# UQCRH, Cytochrome b-c1 complex subunit 6, Sus scrofa

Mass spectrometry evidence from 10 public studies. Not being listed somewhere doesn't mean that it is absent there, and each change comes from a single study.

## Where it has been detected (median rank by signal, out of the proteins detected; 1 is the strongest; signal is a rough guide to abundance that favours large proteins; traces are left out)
heart left ventricle — #170 of 3500 (1 study)
heart — #260 of 2400 (1 study)
pancreas — #470 of 6000 (1 study)
fermented sausage (Sus scrofa with Lactococcus lactis) — #460 of 1900 (1 study)
cerebral cortex — #850 of 4600 (1 study)
anterior pituitary cells — #1100 of 6400 (1 study)
caudate nucleus — #1200 of 5100 (1 study)
heart — #630 of 1400 (1 study)
granulosa cells — #1000 of 3100 (1 study)
vocal fold — #880 of 1600 (1 study)

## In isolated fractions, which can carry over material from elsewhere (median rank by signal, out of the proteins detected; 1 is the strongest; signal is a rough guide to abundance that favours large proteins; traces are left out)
gastric parietal cells, stimulation-associated vesicles — #370 of 2400 (1 study)
gastric parietal cells, tubulovesicles — #470 of 2400 (1 study)